Title: Ribosomal RNA large subunit methyltransferase E (rlmE), Yersinia pestis [Q8ZBB5]

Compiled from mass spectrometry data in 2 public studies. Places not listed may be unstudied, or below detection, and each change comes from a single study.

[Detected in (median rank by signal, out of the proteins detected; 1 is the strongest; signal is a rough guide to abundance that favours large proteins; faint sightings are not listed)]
* cultured cells: rank 900 of 1600 (1 study)

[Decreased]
* hdfR deletion vs wild type, grown at 21 °C — Yersinia pestis KIM10+ grown in LB broth at 21 °C to mid-exponential phase — 1.5x (n=5)
* hdfR deletion vs wild type, grown at 37 °C — Yersinia pestis KIM10+ grown in LB broth at 37 °C to mid-exponential phase — 1.8x (n=5)